Title: ECF RNA polymerase sigma factor SigW (sigW) in Bacillus subtilis

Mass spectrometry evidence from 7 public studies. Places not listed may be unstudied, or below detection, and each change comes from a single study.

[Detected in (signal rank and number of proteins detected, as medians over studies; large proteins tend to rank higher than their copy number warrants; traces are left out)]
* cultured cells — rank 1000 of 1700 (5 studies, 850 to 1300)
* pellicle biofilm — rank 1400 of 2500 (1 study)

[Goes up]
* Bacillus subtilis strain 168 (KM0) cells grown in mineral salt medium; 75 g/L surfactin (10 min) vs untreated: 1.5x (n=3)

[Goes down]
* Bacillus subtilis cultures grown in LB medium at 37 °C; 30 min at 54 °C vs before heat shock, wild type: 2.8x (n=3)